Txndc12, Thioredoxin domain-containing protein 12 in Mus musculus (entries 1 to 201 of 403)

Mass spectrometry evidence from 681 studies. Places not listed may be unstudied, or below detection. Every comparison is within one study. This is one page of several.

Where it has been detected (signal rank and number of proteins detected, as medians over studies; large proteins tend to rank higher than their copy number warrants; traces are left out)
orthotopic ovarian tumor	rank 97 of 930 (1 study)
hepatoma cells	rank 410 of 8600 (1 study)
intestinal crypts	rank 290 of 4100 (1 study)
pancreatic epithelial cells	rank 360 of 5400 (1 study)
calvarial osteoblasts	rank 420 of 4800 (1 study)
cardiac outflow tract	rank 510 of 6200 (1 study)
GT1-7 cells	rank 400 of 3700 (1 study)
bone marrow inflammatory monocytes	rank 560 of 6700 (1 study)
type II pneumocytes	rank 280 of 1600 (1 study)
Y1 cells	rank 420 of 3400 (1 study)
pancreatic beta cells	rank 390 of 2700 (2 studies)
gonadal white adipocytes	rank 660 of 7600 (1 study)
MIN6 cells	rank 580 of 5600 (2 studies, 550 to 610)
Hepa 1-6 cells	rank 630 of 6100 (2 studies, 390 to 870)
pluripotent stem cells	rank 680 of 7000 (1 study)
macrophages	rank 640 of 5500 (2 studies, 520 to 760)
liver-recruited macrophages	rank 620 of 4600 (1 study)
renal proximal tubule cells	rank 430 of 2000 (1 study)
sublingual gland	rank 600 of 3900 (1 study)
mIMCD-3 cells	rank 690 of 5100 (2 studies, 260 to 1100)
inhibitory forebrain neurons	rank 610 of 3800 (1 study)
NIH-3T3 cells	rank 690 of 4600 (8 studies, middle half 570 to 1000)
intestine	rank 890 of 7600 (3 studies, 300 to 1800)
hematopoietic stem cells	rank 740 of 5100 (2 studies, 480 to 1000)
Renca cells	rank 320 of 920 (1 study)
MII oocytes	rank 760 of 5200 (3 studies, 520 to 1400)
C2C12 cells	rank 850 of 6100 (2 studies, 580 to 1100)
lung adenocarcinoma cells	rank 820 of 5500 (1 study)
cardiac endothelial cells	rank 510 of 2100 (1 study)
embryonic cerebral cortex	rank 860 of 6200 (2 studies, 710 to 1000)
round spermatids	rank 860 of 6100 (2 studies, 740 to 980)
pericytes	rank 790 of 5000 (1 study)
astrocytes	rank 920 of 6800 (2 studies, 660 to 1200)
Paneth cells (Mus musculus with Salmonella enterica)	rank 760 of 4600 (1 study)
mast cells	rank 910 of 6600 (1 study)
Hoxb8-derived macrophages	rank 820 of 5100 (2 studies, 460 to 1200)
lung fibroblasts	rank 960 of 7100 (1 study)
intestinal epithelial cells	rank 990 of 7300 (1 study)
pancreatic islets	rank 870 of 5500 (7 studies, 490 to 3200)
hematopoietic progenitor cells	rank 950 of 6600 (1 study)
oocytes	rank 700 of 3600 (5 studies, 230 to 3000)
pancreatic cancer cells	rank 990 of 7100 (1 study)
hippocampal neurons	rank 1000 of 7300 (2 studies, 990 to 1000)
Paneth cells	rank 800 of 4600 (1 study)
tendon	rank 710 of 3600 (1 study)
oocytes and preimplantation embryos	rank 610 of 2600 (1 study)
B16-F10 cells	rank 1000 of 7400 (1 study)
kidney tubules	rank 950 of 6100 (2 studies, 830 to 1100)
late 1-cell embryo	rank 890 of 5200 (2 studies, 700 to 1100)
forearm bone	rank 1000 of 6400 (1 study)
granulosa cells	rank 710 of 3200 (1 study)
CGR8 cells	rank 980 of 6000 (1 study)
3T3-L1 adipocytes	rank 690 of 3000 (1 study)
Neuro-2a cells	rank 920 of 5200 (4 studies, 560 to 970)
embryonic fibroblasts	rank 900 of 4800 (26 studies, middle half 760 to 1300)
RAW264.7 cells	rank 930 of 5100 (4 studies, 380 to 1100)
stomach	rank 1200 of 7700 (3 studies, 800 to 2000)
femur	rank 1100 of 6200 (1 study)
primary hepatocytes	rank 950 of 4900 (2 studies, 500 to 1400)
aorta	rank 920 of 4400 (3 studies, 820 to 2000)
bEnd.3 cells	rank 1000 of 5300 (2 studies, 970 to 1100)
posterior presomitic mesoderm	rank 1200 of 7400 (1 study)
J774A.1 cells	rank 1100 of 5900 (1 study)
pelvis	rank 1100 of 6100 (1 study)
anterior presomitic mesoderm	rank 1200 of 7500 (1 study)
somites	rank 1200 of 7500 (1 study)
neuroblastoma tumor	rank 1300 of 8200 (2 studies, 800 to 1800)
cancer-associated fibroblasts	rank 1100 of 5500 (1 study)
splenic red pulp macrophages	rank 1200 of 6400 (1 study)
neural progenitor cells	rank 1000 of 4600 (2 studies)
ovary	rank 1300 of 6900 (2 studies, 750 to 1800)
epididymal white adipose tissue	rank 1100 of 4800 (5 studies, 300 to 1300)
BMA3.1A7 cells	rank 1100 of 5500 (1 study)
spinal cord neural stem cells	rank 1100 of 5400 (1 study)
large intestine	rank 1300 of 7300 (1 study)
cortical cultures	rank 800 of 2700 (2 studies, 540 to 1100)
kidney glomerulus	rank 1500 of 8800 (1 study)
BV-2 cells	rank 1200 of 6000 (5 studies, 880 to 2000)
cultured hippocampal neurons	rank 1100 of 4400 (1 study)
hepatocytes	rank 1000 of 3900 (5 studies, 510 to 1600)
muscle stem cells	rank 1200 of 5900 (2 studies, 990 to 1500)
cultured microglia	rank 1300 of 7000 (1 study)
immortalized bone marrow-derived macrophages	rank 1100 of 4400 (5 studies, 650 to 1300)
prostate	rank 900 of 3100 (2 studies, 670 to 1100)
peritoneal macrophages	rank 1300 of 6800 (1 study)
skin fibroblasts	rank 1200 of 5400 (1 study)
liver sinusoidal endothelial cells	rank 1300 of 6500 (1 study)
testis	rank 1200 of 5200 (9 studies, middle half 1000 to 1300)
head	rank 1300 of 5800 (1 study)
retinal progenitor cells	rank 1200 of 4700 (1 study)
mixed forebrain culture	rank 960 of 3300 (1 study)
NCU10K cells	rank 1000 of 3600 (1 study)
subcutaneous white adipose tissue	rank 1300 of 6100 (3 studies, 1200 to 1700)
microglia	rank 1300 of 6000 (9 studies, middle half 540 to 1700)
small cell lung cancer cells	rank 1300 of 5700 (1 study)
C2C12 myotubes	rank 1000 of 3700 (4 studies, 310 to 2000)
gonadal adipose tissue	rank 1400 of 6400 (1 study)
jejunum	rank 1300 of 5400 (3 studies, 920 to 3700)
bone marrow-derived dendritic cells (Mus musculus with Murine coronavirus)	rank 880 of 2600 (1 study)
reprogrammed hepatocytes	rank 1100 of 3800 (1 study)
pancreatic cancer organoids	rank 1200 of 5100 (1 study)
E0771 cells	rank 1400 of 6000 (1 study)
blastocyst	rank 1200 of 4300 (4 studies, 520 to 1400)
pulmonary artery smooth muscle cells	rank 830 of 2200 (1 study)
C2C12 myoblasts	rank 730 of 1700 (1 study)
back skin	rank 1100 of 3600 (1 study)
fibroblasts	rank 1400 of 6400 (2 studies, 1100 to 1700)
thymus	rank 1600 of 7800 (3 studies, 1400 to 2600)
embryo	rank 1300 of 5400 (2 studies, 800 to 1800)
cortical cultures (Mus musculus with Human alphaherpesvirus 1)	rank 1200 of 4100 (1 study)
primary myoblasts	rank 1300 of 5000 (2 studies, 1200 to 1400)
blood basophils	rank 1100 of 3700 (1 study)
mammary tumor cells	rank 950 of 2800 (2 studies, 340 to 1600)
trachea	rank 650 of 1300 (1 study)
EpH4 cells	rank 770 of 1800 (1 study)
brain endothelial cells	rank 1200 of 4300 (5 studies, 580 to 1400)
blood progenitor cells	rank 1700 of 8300 (1 study)
skin	rank 1400 of 5400 (2 studies, 960 to 1800)
pancreatic ductal adenocarcinoma xenograft (Homo sapiens with Mus musculus)	rank 980 of 2800 (1 study)
cortical neurons	rank 1400 of 5500 (7 studies, 390 to 3200)
muscle-tendon junction	rank 1100 of 3400 (1 study)
activated splenocytes	rank 1300 of 5000 (1 study)
small intestine epithelium	rank 1200 of 4200 (2 studies, 700 to 1700)
Hoxb8-FL cells	rank 960 of 2600 (1 study)
MEF cells	rank 1400 of 5100 (1 study)
glomerulus	rank 1500 of 6100 (5 studies, 660 to 1800)
neocortex	rank 1400 of 5100 (1 study)
sciatic nerve	rank 1500 of 6400 (5 studies, 970 to 2100)
kidney medullary cells	rank 1200 of 4200 (1 study)
Hoxb8 progenitor cells	rank 1300 of 4800 (1 study)
calvaria	rank 1300 of 4600 (1 study)
bone marrow-derived macrophages	rank 1300 of 4300 (12 studies, middle half 1000 to 1900)
liver	rank 1400 of 4900 (82 studies, middle half 1100 to 1700)
AML cells	rank 1500 of 5600 (1 study)
neural retina	rank 1600 of 6200 (2 studies, 1500 to 1600)
T cells	rank 1500 of 6100 (3 studies, 790 to 2000)
IMG microglial cells	rank 1700 of 7700 (2 studies, 1500 to 2000)
small intestine	rank 1500 of 6000 (2 studies, 1200 to 1900)
cerebellum	rank 1500 of 5500 (9 studies, middle half 1200 to 2000)
spermatogonia	rank 1600 of 5900 (2 studies, 1200 to 1900)
lens fiber cells	rank 970 of 2300 (1 study)
MPC3 cells	rank 1000 of 2500 (1 study)
brown adipose tissue	rank 1400 of 4700 (8 studies, middle half 1200 to 1500)
LM3 cells	rank 1500 of 5800 (1 study)
gastruloids	rank 1500 of 5000 (1 study)
colon epithelial cells	rank 1400 of 4700 (5 studies, 550 to 2400)
osteoclasts	rank 1200 of 3400 (1 study)
lens	rank 1200 of 3100 (2 studies)
full-grown oocytes	rank 980 of 2200 (1 study)
RIL-175 cells	rank 930 of 1900 (1 study)
TtT/GF cells	rank 940 of 2000 (1 study)
alveolar macrophages	rank 1400 of 4000 (1 study)
retina	rank 1400 of 4500 (8 studies, middle half 1300 to 1500)
germinal vesicle oocytes	rank 1300 of 3800 (2 studies, 1000 to 1600)
Purkinje cells	rank 1100 of 2600 (1 study)
CD8+ T cells	rank 1800 of 6600 (13 studies, middle half 1300 to 2500)
cortico-hippocampal neurons	rank 1300 of 3800 (1 study)
neural stem cells	rank 1400 of 4000 (3 studies, 380 to 2000)
embryonic stem cells	rank 1500 of 5000 (23 studies, middle half 970 to 2000)
forepaw	rank 1300 of 3500 (1 study)
proximal colon	rank 1700 of 5900 (1 study)
intestinal organoids	rank 1500 of 4600 (3 studies, 980 to 1600)
spermatocytes	rank 1900 of 7000 (1 study)
colon	rank 1300 of 3300 (12 studies, middle half 1200 to 1600)
spleen	rank 1900 of 7000 (10 studies, middle half 1700 to 2400)
γδT17 cells	rank 1800 of 6100 (1 study)
natural killer cells	rank 1500 of 4600 (2 studies, 820 to 2200)
cochlea	rank 820 of 1300 (1 study)
bone marrow-derived dendritic cells	rank 1200 of 2900 (2 studies, 890 to 1600)
paw skin	rank 1900 of 6900 (2 studies, 1600 to 2200)
bone marrow neutrophils	rank 1500 of 4000 (3 studies, 760 to 2900)
sperm	rank 1500 of 4200 (3 studies, 1300 to 1700)
cortex	rank 1700 of 5400 (2 studies, 860 to 2600)
muscle satellite cells	rank 1200 of 2700 (1 study)
nucleus accumbens	rank 1700 of 5400 (1 study)
spinal cord stem cell cultures	rank 1700 of 4900 (1 study)
fetal liver HSPCs	rank 1500 of 3800 (1 study)
CD4+ T cells	rank 2000 of 7100 (7 studies, 1100 to 3500)
quadriceps muscle	rank 1600 of 4200 (2 studies, 1400 to 1700)
lung tumor	rank 1700 of 5000 (2 studies, 1500 to 1900)
lung	rank 1800 of 5400 (20 studies, middle half 1300 to 2100)
olfactory bulb	rank 1700 of 4800 (2 studies, 1600 to 1700)
frontal cortex	rank 1800 of 5400 (2 studies, 1500 to 2100)
adipose tissue	rank 2000 of 6500 (1 study)
right ventricle	rank 1700 of 4900 (3 studies, 1300 to 2100)
glomeruli	rank 2400 of 9700 (1 study)
Pfa1 embryonic fibroblasts	rank 1300 of 2800 (1 study)
Th17 cells	rank 1400 of 3100 (1 study)
brainstem	rank 1800 of 5000 (2 studies, 1600 to 1900)
pancreas	rank 2200 of 7400 (2 studies, 1800 to 2500)
bone marrow	rank 1700 of 4400 (4 studies, 1100 to 2500)
rectus femoris muscle	rank 1300 of 2700 (1 study)
saliva	rank 1300 of 2700 (1 study)
KP-1 cells	rank 1500 of 3600 (1 study)
heart left ventricle	rank 1500 of 3500 (2 studies, 1200 to 1800)
gastric epithelial cells	rank 1700 of 4400 (1 study)
cerebral cortex	rank 2000 of 6300 (11 studies, middle half 1700 to 3100)
suprachiasmatic nucleus	rank 990 of 1500 (1 study)
blood plasma	rank 1200 of 2400 (1 study)
colon absorptive progenitor cells	rank 1000 of 1600 (1 study)
1-cell embryo	rank 1200 of 2000 (2 studies, 1000 to 1300)